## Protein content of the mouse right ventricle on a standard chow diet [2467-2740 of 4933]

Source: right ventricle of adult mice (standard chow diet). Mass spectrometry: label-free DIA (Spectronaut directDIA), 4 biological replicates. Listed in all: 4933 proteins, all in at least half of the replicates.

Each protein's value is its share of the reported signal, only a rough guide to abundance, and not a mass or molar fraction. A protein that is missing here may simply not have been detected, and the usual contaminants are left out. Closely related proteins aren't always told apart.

Gene name	Accession	Description	Amount (ppm)	Seen in
Pitpna	P53810	Phosphatidylinositol transfer protein alpha isoform	8.5	4/4
Hmgcs2	P54869	Hydroxymethylglutaryl-CoA synthase, mitochondrial	8.5	4/4
Surf4	Q64310	Surfeit locus protein 4	8.4	4/4
Cd9	P40240	CD9 antigen	8.4	4/4
Gnao1	P18872	Guanine nucleotide-binding protein G(o) subunit alpha	8.4	4/4
Itgb1bp2	Q9R000	Integrin beta-1-binding protein 2	8.4	4/4
Ccs	Q9WU84	Copper chaperone for superoxide dismutase	8.4	4/4
Vps4b	P46467	Vacuolar protein sorting-associated protein 4B	8.4	4/4
Strn3	B2RQS1	Striatin, calmodulin binding protein 3	8.4	4/4
Usp10	P52479	Ubiquitin carboxyl-terminal hydrolase 10	8.4	4/4
Abcf2	Q99LE6	ATP-binding cassette sub-family F member 2	8.4	4/4
Q9CWB7	Q9CWB7	Glutaredoxin-like protein C5orf63 homolog	8.4	4/4
Irgm1	Q60766	Immunity-related GTPase family M protein 1	8.4	4/4
Tpr	Q7M739	Nucleoprotein TPR	8.4	4/4
Ighg3	P03987	Ig gamma-3 chain C region	8.4	4/4
Lrrc47	Q505F5	Leucine-rich repeat-containing protein 47	8.4	4/4
Rexo2	Q9D8S4	Oligoribonuclease, mitochondrial	8.3	4/4
Metap1	Q8BP48	Methionine aminopeptidase 1	8.3	4/4
Tfrc	Q62351	Transferrin receptor protein 1	8.3	4/4
Tmed7	D3YZZ5	Transmembrane p24 trafficking protein 7	8.3	4/4
Bst2	Q8R2Q8	Bone marrow stromal antigen 2	8.3	4/4
Gltp	Q9JL62	Glycolipid transfer protein	8.3	4/4
Obsl1	D3YYU8	Obscurin-like protein 1	8.3	4/4
Prorsd1	Q9D820	Prolyl-tRNA synthetase associated domain-containing protein 1	8.3	4/4
Chmp2b	Q8BJF9	Charged multivesicular body protein 2b	8.3	4/4
Rcc1	Q8VE37	Regulator of chromosome condensation	8.2	4/4
Smap2	Q7TN29	Stromal membrane-associated protein 2	8.2	4/4
Phyhd1	Q9DB26	Phytanoyl-CoA dioxygenase domain-containing protein 1	8.2	4/4
Myo18b	E9PV66	Myosin XVIIIb	8.2	4/4
Gtpbp1	O08582	GTP-binding protein 1	8.2	4/4
Mcrip2	Q9CQB2	MAPK regulated corepressor interacting protein 2	8.2	4/4
Camk2a	P11798	Calcium/calmodulin-dependent protein kinase type II subunit alpha	8.2	4/4
Cul3	Q9JLV5	Cullin-3	8.1	4/4
Serpina3n	Q91WP6	Serine protease inhibitor A3N	8.1	4/4
Sdhaf4	Q8BTE0	Succinate dehydrogenase assembly factor 4, mitochondrial	8.1	4/4
Jph1	Q9ET80	Junctophilin-1	8.1	4/4
Map2k6	P70236	Dual specificity mitogen-activated protein kinase kinase 6	8.1	4/4
Ubqln2	Q9QZM0	Ubiquilin-2	8.1	4/4
Septin8	Q8CHH9	Septin-8	8	4/4
Fkbp7	O54998	Peptidyl-prolyl cis-trans isomerase FKBP7	8	4/4
Nudt13	Q8JZU0	NAD(P)H pyrophosphatase NUDT13, mitochondrial	8	4/4
Ppme1	Q8BVQ5	Protein phosphatase methylesterase 1	8	4/4
Skt	A2AQ25	Sickle tail protein	8	4/4
Chmp2a	Q9DB34	Charged multivesicular body protein 2a	8	4/4
Chordc1	Q9D1P4	Cysteine and histidine-rich domain-containing protein 1	8	4/4
Ctsz	Q9WUU7	Cathepsin Z	8	4/4
Triap1	Q9D8Z2	TP53-regulated inhibitor of apoptosis 1	8	4/4
Uap1l1	Q3TW96	UDP-N-acetylhexosamine pyrophosphorylase-like protein 1	8	4/4
Sap18b	E9Q317	Histone deacetylase complex subunit SAP18	8	4/4
Pnpla8	Q8K1N1	Calcium-independent phospholipase A2-gamma	8	4/4
Rftn1	Q6A0D4	Raftlin	7.9	4/4
Spag7	Q7TNE3	Sperm-associated antigen 7	7.9	4/4
Dhx15	O35286	ATP-dependent RNA helicase DHX15	7.9	4/4
Actn1	A1BN54	Alpha-actinin-1	7.9	4/4
Pcyox1	Q9CQF9	Prenylcysteine oxidase 1	7.9	4/4
Klhl40	Q9D783	Kelch-like protein 40	7.9	4/4
Ubqln1	Q8R317	Ubiquilin-1	7.9	4/4
Lcmt1	A0A0U1RNF2	Leucine carboxyl methyltransferase 1	7.9	4/4
Thrap3	Q569Z6	Thyroid hormone receptor-associated protein 3	7.9	4/4
Tmem242	Q8VCR3	Transmembrane protein 242	7.9	4/4
H2bc21	Q64524	Histone H2B type 2-E	7.9	4/4
Galk2	Q68FH4	N-acetylgalactosamine kinase	7.9	4/4
Tsc22d4	Q9EQN3	TSC22 domain family protein 4	7.9	4/4
Herc4	Q6PAV2	Probable E3 ubiquitin-protein ligase HERC4	7.9	4/4
Rars2	Q3U186	Probable arginine--tRNA ligase, mitochondrial	7.9	4/4
Atp6v1f	Q9D1K2	V-type proton ATPase subunit F	7.9	4/4
Gnpat	P98192	Dihydroxyacetone phosphate acyltransferase	7.9	4/4
Epn1	Q80VP1	Epsin-1	7.9	4/4
Naga	Q9QWR8	Alpha-N-acetylgalactosaminidase	7.9	4/4
Ostc	Q78XF5	Oligosaccharyltransferase complex subunit OSTC	7.9	4/4
Lemd2	Q6DVA0	LEM domain-containing protein 2	7.8	4/4
Klc1	A0A5F8MPZ2	Kinesin light chain	7.8	4/4
Rmdn3	Q3UJU9	Regulator of microtubule dynamics protein 3	7.8	4/4
Usp4	P35123	Ubiquitin carboxyl-terminal hydrolase 4	7.8	4/4
Abat	P61922	4-aminobutyrate aminotransferase, mitochondrial	7.8	4/4
Ctsl	P06797	Procathepsin L	7.8	4/4
Vti1b	Q91XH6	Vesicle transport through interaction with t-SNAREs 1B	7.8	4/4
Ilvbl	Q8BU33	2-hydroxyacyl-CoA lyase 2	7.8	4/4
Uros	P51163	Uroporphyrinogen-III synthase	7.8	4/4
Mat2b	Q99LB6	Methionine adenosyltransferase 2 subunit beta	7.8	4/4
Oxld1	Q9CR10	Oxidoreductase-like domain-containing protein 1	7.8	4/4
Hbb-y	P02104	Hemoglobin subunit epsilon-Y2	7.8	4/4
Ncstn	P57716	Nicastrin	7.8	4/4
Fcgrt	Q61559	IgG receptor FcRn large subunit p51	7.8	4/4
Fbln1	Q08879	Fibulin-1	7.8	4/4
Ubxn4	A0A0R4J078	UBX domain-containing protein 4	7.8	4/4
Dr1	Q91WV0	Protein Dr1	7.8	4/4
Xpnpep3	B7ZMP1	Xaa-Pro aminopeptidase 3	7.7	4/4
Timm17a	Q9Z0V8	Mitochondrial import inner membrane translocase subunit Tim17-A	7.7	4/4
Atp6v1c1	Q9Z1G3	V-type proton ATPase subunit C 1	7.7	4/4
RtcA	Q9D7H3	RNA 3'-terminal phosphate cyclase	7.7	4/4
Eea1	Q8BL66	Early endosome antigen 1	7.7	4/4
Fadd	Q61160	FAS-associated death domain protein	7.7	4/4
Rab6b	P61294	Ras-related protein Rab-6B	7.7	4/4
Eif4a1	P60843	Eukaryotic initiation factor 4A-I	7.7	4/4
Dguok	Q9QX60	Deoxyguanosine kinase, mitochondrial	7.7	4/4
Nop56	Q9D6Z1	Nucleolar protein 56	7.7	4/4
Strip2	Q8C9H6	Striatin-interacting proteins 2	7.6	4/4
Thbd	P15306	Thrombomodulin	7.6	4/4
Alg5	Q9DB25	Dolichyl-phosphate beta-glucosyltransferase	7.6	4/4
Emilin2	Q8K482	EMILIN-2	7.6	4/4
Copg2	Q9QXK3	Coatomer subunit gamma-2	7.6	4/4
Thnsl2	Q80W22	Threonine synthase-like 2	7.6	4/4
Cbx1	P83917	Chromobox protein homolog 1	7.6	4/4
Inpp1	P49442	Inositol polyphosphate 1-phosphatase	7.6	4/4
Ppp1r13l	Q5I1X5	RelA-associated inhibitor	7.6	4/4
Slc4a3	P16283	Anion exchange protein 3	7.6	4/4
Taf15	Q8BQ46	TATA-box binding protein associated factor 15	7.6	4/4
Napg	Q9CWZ7	Gamma-soluble NSF attachment protein	7.5	4/4
Pars2	Q8CFI5	Probable proline--tRNA ligase, mitochondrial	7.5	4/4
Nisch	Q80TM9	Nischarin	7.5	4/4
Ddah1	Q9CWS0	N(G),N(G)-dimethylarginine dimethylaminohydrolase 1	7.5	4/4
Pitpnb	P53811	Phosphatidylinositol transfer protein beta isoform	7.5	4/4
Phka1	P18826	Phosphorylase b kinase regulatory subunit alpha, skeletal muscle isoform	7.5	4/4
Art1	Q60935	GPI-linked NAD(P)(+)--arginine ADP-ribosyltransferase 1	7.5	4/4
Nedd4l	Q8CFI0	E3 ubiquitin-protein ligase NEDD4-like	7.5	4/4
Dnajc3	Q91YW3	DnaJ homolog subfamily C member 3	7.5	4/4
Cdc5l	Q6A068	Cell division cycle 5-like protein	7.5	4/4
Srp54	P14576	Signal recognition particle subunit SRP54	7.4	4/4
Wipi1	Q8R3E3	WD repeat domain phosphoinositide-interacting protein 1	7.4	4/4
Prpsap1	Q9D0M1	Phosphoribosyl pyrophosphate synthase-associated protein 1	7.4	4/4
Psmf1	Q8BHL8	Proteasome inhibitor PI31 subunit	7.4	4/4
Pabpn1	Q8CCS6	Polyadenylate-binding protein 2	7.4	4/4
Sik3	Q6P4S6	Serine/threonine-protein kinase SIK3	7.4	4/4
Prkg1	P0C605	cGMP-dependent protein kinase 1	7.4	4/4
Myl12a	Q6ZWQ9	Myosin, light chain 12A, regulatory, non-sarcomeric	7.4	4/4
Enpp4	Q8BTJ4	Bis(5'-adenosyl)-triphosphatase enpp4	7.4	4/4
Acsm5	Q8BGA8	Acyl-coenzyme A synthetase ACSM5, mitochondrial	7.4	4/4
Tmem35a	Q9D328	Novel acetylcholine receptor chaperone	7.4	4/4
Ldhd	Q7TNG8	Probable D-lactate dehydrogenase, mitochondrial	7.4	4/4
Tomm34	Q9CYG7	Mitochondrial import receptor subunit TOM34	7.4	4/4
Pfdn1	Q9CWM4	Prefoldin subunit 1	7.4	4/4
Cfd	P03953	Complement factor D	7.4	4/4
Numa1	E9Q7G0	Nuclear mitotic apparatus protein 1	7.3	4/4
Fn1	A0A087WR50	Fibronectin	7.3	4/4
Rhob	P62746	Rho-related GTP-binding protein RhoB	7.3	4/4
Lmf1	Q3U3R4	Lipase maturation factor 1	7.3	4/4
Syne1	A0A1L1STC6	Spectrin repeat containing, nuclear envelope 1	7.3	4/4
Cdv3	Q4VAA2	Protein CDV3	7.3	4/4
Q5EBG8	Q5EBG8	Uncharacterized protein C1orf50 homolog	7.3	4/4
Ap3b1	Q9Z1T1	AP-3 complex subunit beta-1	7.3	4/4
Tjp2	Q9Z0U1	Tight junction protein 2	7.3	4/4
Q9CRC3	Q9CRC3	UPF0235 protein C15orf40 homolog	7.3	4/4
Fdx2	Q9CPW2	Ferredoxin-2, mitochondrial	7.3	4/4
Ppm1g	Q61074	Protein phosphatase 1G	7.3	4/4
Fam98b	Q80VD1	Protein FAM98B	7.3	4/4
Hsd11b1	P50172	11-beta-hydroxysteroid dehydrogenase 1	7.2	4/4
Otub1	Q7TQI3	Ubiquitin thioesterase OTUB1	7.2	4/4
Ryr3	E9PW34	Ryanodine receptor 3	7.2	3/4
Abcf3	Q8K268	ATP-binding cassette sub-family F member 3	7.2	4/4
Strn	O55106	Striatin	7.2	4/4
Nes	Q6P5H2	Nestin	7.2	4/4
Ubl5	Q9EPV8	Ubiquitin-like protein 5	7.2	4/4
Rprd1b	Q9CSU0	Regulation of nuclear pre-mRNA domain-containing protein 1B	7.2	4/4
Stxbp1	O08599	Syntaxin-binding protein 1	7.2	4/4
Snx6	Q6P8X1	Sorting nexin-6	7.2	4/4
Cul4a	Q3TCH7	Cullin-4A	7.2	4/4
Tmem33	Q9CR67	Transmembrane protein 33	7.2	4/4
Gpihbp1	Q9D1N2	Glycosylphosphatidylinositol-anchored high density lipoprotein-binding protein 1	7.2	4/4
Mrm1	Q99J25	rRNA methyltransferase 1, mitochondrial	7.2	4/4
Alkbh3	Q8K1E6	Alpha-ketoglutarate-dependent dioxygenase alkB homolog 3	7.1	4/4
Ube2o	Q6ZPJ3	(E3-independent) E2 ubiquitin-conjugating enzyme UBE2O	7.1	4/4
Lbh	Q9CX60	Protein LBH	7.1	4/4
Lyn	P25911	Tyrosine-protein kinase Lyn	7.1	4/4
Thnsl1	Q8BH55	Threonine synthase-like 1	7.1	4/4
Dpm1	O70152	Dolichol-phosphate mannosyltransferase subunit 1	7.1	4/4
Apbb1	Q9QXJ1	Amyloid beta precursor protein binding family B member 1	7.1	4/4
Pmpcb	Q9CXT8	Mitochondrial-processing peptidase subunit beta	7.1	4/4
Grb10	Q5SUW3	Growth factor receptor bound protein 10	7.1	4/4
Larp1	Q6ZQ58	La-related protein 1	7.1	4/4
Rabggtb	P53612	Geranylgeranyl transferase type-2 subunit beta	7.1	4/4
Thumpd1	Q99J36	THUMP domain-containing protein 1	7.1	4/4
Fam120c	Q8C3F2	Constitutive coactivator of PPAR-gamma-like protein 2	7.1	4/4
Xpo1	Q6P5F9	Exportin-1	7.1	4/4
Plbd1	Q8VCI0	Phospholipase B-like 1	7.1	4/4
Kif1c	O35071	Kinesin-like protein KIF1C	7	4/4
Rfk	Q8CFV9	Riboflavin kinase	7	4/4
Ado	Q6PDY2	2-aminoethanethiol dioxygenase	7	4/4
Ddx19a	Q61655	ATP-dependent RNA helicase DDX19A	7	4/4
Srrt	Q99MR6	Serrate RNA effector molecule homolog	7	4/4
Vps36	Q91XD6	Vacuolar protein-sorting-associated protein 36	7	4/4
Drg1	P32233	Developmentally-regulated GTP-binding protein 1	7	4/4
Fxr2	A0A991EKZ2	FMR1 autosomal homolog 2	7	4/4
Usp47	Q8BY87	Ubiquitin carboxyl-terminal hydrolase 47	7	4/4
Dnaja1	P63037	DnaJ homolog subfamily A member 1	7	4/4
Lrrc20	Q8CI70	Leucine-rich repeat-containing protein 20	7	4/4
Srsf5	O35326	Serine/arginine-rich splicing factor 5	7	4/4
Il1rap	Q61730	Interleukin-1 receptor accessory protein	7	4/4
Lsm6	P62313	U6 snRNA-associated Sm-like protein LSm6	7	4/4
Polr2c	P97760	DNA-directed RNA polymerase II subunit RPB3	7	4/4
Arih1	Q9Z1K5	E3 ubiquitin-protein ligase ARIH1	7	4/4
Abcb11	Q9QY30	Bile salt export pump	7	4/4
Tsn	Q62348	Translin	7	4/4
Lyrm2	Q8R033	LYR motif-containing protein 2	6.9	4/4
Nars2	Q8BGV0	Asparaginyl-tRNA synthetase	6.9	4/4
Nif3l1	Q9EQ80	NIF3-like protein 1	6.9	4/4
Lyve1	Q8BHC0	Lymphatic vessel endothelial hyaluronic acid receptor 1	6.9	4/4
Lztfl1	Q9JHQ5	Leucine zipper transcription factor-like protein 1	6.9	4/4
Tomm70	Q9CZW5	Mitochondrial import receptor subunit TOM70	6.9	4/4
Snapin	Q9Z266	SNARE-associated protein Snapin	6.9	4/4
Ap1g1	P22892	AP-1 complex subunit gamma-1	6.9	4/4
Mtatp6	P00848	ATP synthase F(0) complex subunit a	6.9	4/4
Epm2a	Q9WUA5	Laforin	6.9	4/4
Steap3	Q8CI59	Metalloreductase STEAP3	6.9	4/4
Ndufaf8	A2AMZ4	NADH dehydrogenase [ubiquinone] 1 alpha subcomplex assembly factor 8	6.9	4/4
Gapvd1	Q6PAR5	GTPase-activating protein and VPS9 domain-containing protein 1	6.9	4/4
Pfkfb2	A0A087WRG0	6-phosphofructo-2-kinase/fructose-2,6-bisphosphatase 2	6.9	4/4
Ago1	Q8CJG1	Protein argonaute-1	6.9	4/4
Asl	Q91YI0	Argininosuccinate lyase	6.9	4/4
Nmt1	O70310	Glycylpeptide N-tetradecanoyltransferase 1	6.9	4/4
Vps13a	Q5H8C4	Intermembrane lipid transfer protein VPS13A	6.9	4/4
Sf3a3	Q9D554	Splicing factor 3A subunit 3	6.9	4/4
Eif2b5	Q8CHW4	Translation initiation factor eIF2B subunit epsilon	6.9	4/4
Gpam	Q61586	Glycerol-3-phosphate acyltransferase 1, mitochondrial	6.8	4/4
Miga2	Q8BK03	Mitoguardin 2	6.8	4/4
Pde12	Q3TIU4	2',5'-phosphodiesterase 12	6.8	4/4
Ube2g1	P62254	Ubiquitin-conjugating enzyme E2 G1	6.8	4/4
Flii	Q9JJ28	Protein flightless-1 homolog	6.8	4/4
Tbcc	Q8VCN9	Tubulin-specific chaperone C	6.8	4/4
C4b	P01029	Complement C4-B	6.8	4/4
Mark3	Q03141	MAP/microtubule affinity-regulating kinase 3	6.8	4/4
Hsd17b12	O70503	Very-long-chain 3-oxoacyl-CoA reductase	6.8	4/4
Mrps17	Q9CQE3	Small ribosomal subunit protein uS17m	6.8	4/4
Tatdn1	Q6P8M1	Deoxyribonuclease TATDN1	6.7	4/4
Myadml2	Q08AU7	Myeloid-associated differentiation marker-like protein 2	6.7	4/4
Lipt2	Q9D009	Octanoyl-[acyl-carrier-protein]:protein N-octanoyltransferase LIPT2, mitochondrial	6.7	4/4
Dnajb11	Q99KV1	DnaJ homolog subfamily B member 11	6.7	4/4
Emc10	Q3TAS6	ER membrane protein complex subunit 10	6.7	4/4
Pttg1ip	Q8R143	Pituitary tumor-transforming gene 1 protein-interacting protein	6.7	4/4
Slc27a4	Q91VE0	Long-chain fatty acid transport protein 4	6.7	4/4
Pisd	Q8BSF4	Phosphatidylserine decarboxylase proenzyme, mitochondrial	6.7	4/4
Sf3b3	Q921M3	Splicing factor 3B subunit 3	6.7	4/4
Otud4	B2RRE7	OTU domain-containing protein 4	6.7	4/4
Mrpl57	Q9CQF8	Large ribosomal subunit protein mL63	6.7	4/4
Sumo1	P63166	Small ubiquitin-related modifier 1	6.7	4/4
Ppp6r1	Q7TSI3	Serine/threonine-protein phosphatase 6 regulatory subunit 1	6.7	4/4
L3hypdh	Q9CXA2	Trans-L-3-hydroxyproline dehydratase	6.7	4/4
Efr3a	Q8BG67	Protein EFR3 homolog A	6.7	4/4
Stat5b	P42232	Signal transducer and activator of transcription 5B	6.7	4/4
Serinc3	Q9QZI9	Serine incorporator 3	6.7	4/4
Nek7	Q9ES74	Serine/threonine-protein kinase Nek7	6.7	4/4
Lipe	E9Q4M2	Hormone-sensitive lipase	6.7	4/4
Ptgis	O35074	Prostacyclin synthase	6.6	4/4
Vamp8	O70404	Vesicle-associated membrane protein 8	6.6	4/4
P01631	P01631	Ig kappa chain V-II region 26-10	6.6	4/4
Rbm8a	Q9CWZ3	RNA-binding protein 8A	6.6	4/4
Rbms2	Q8VC70	RNA-binding motif, single-stranded-interacting protein 2	6.6	4/4
Gripap1	A2AEW8	GRIP1 associated protein 1	6.6	4/4
Ehbp1l1	E9QP49	EH domain binding protein 1-like 1	6.6	4/4
Hs1bp3	Q3TC93	HCLS1-binding protein 3	6.6	4/4
Rab9a	Q9R0M6	Ras-related protein Rab-9A	6.6	4/4
Pm20d1	Q8C165	N-fatty-acyl-amino acid synthase/hydrolase PM20D1	6.6	4/4
Klhl31	G3X9D8	Kelch-like 31	6.6	4/4
Tm9sf3	Q9ET30	Transmembrane 9 superfamily member 3	6.6	4/4
Rer1	Q9CQU3	Protein RER1	6.6	4/4
Fscn1	Q61553	Fascin	6.6	4/4
Stt3b	Q3TDQ1	Dolichyl-diphosphooligosaccharide--protein glycosyltransferase subunit STT3B	6.6	4/4
Cope	O89079	Coatomer subunit epsilon	6.6	4/4
Chmp1a	Q921W0	Charged multivesicular body protein 1a	6.6	4/4
Ate1	Q9Z2A5	Arginyl-tRNA--protein transferase 1	6.6	4/4
Otud6b	Q8K2H2	Deubiquitinase OTUD6B	6.6	4/4
Prkra	Q9WTX2	Interferon-inducible double-stranded RNA-dependent protein kinase activator A	6.5	4/4
Saraf	Q8R3Q0	Store-operated calcium entry-associated regulatory factor	6.5	4/4
Cpne1	Q8C166	Copine-1	6.5	4/4
Htatip2	Q9Z2G9	Protein HTATIP2	6.5	4/4
Arl3	Q9WUL7	ADP-ribosylation factor-like protein 3	6.5	4/4
Fastkd2	Q922E6	FAST kinase domain-containing protein 2, mitochondrial	6.5	4/4
Usp15	Q8R5H1	Ubiquitin carboxyl-terminal hydrolase 15	6.5	4/4
Faf2	Q3TDN2	FAS-associated factor 2	6.5	4/4
Antxr2	Q6DFX2	Anthrax toxin receptor 2	6.5	4/4
Hnrnpa0	Q9CX86	Heterogeneous nuclear ribonucleoprotein A0	6.5	4/4
Rwdd1	Q9CQK7	RWD domain-containing protein 1	6.5	4/4
Vps13c	Q8BX70	Intermembrane lipid transfer protein VPS13C	6.5	4/4
Ppat	Q8CIH9	Amidophosphoribosyltransferase	6.5	4/4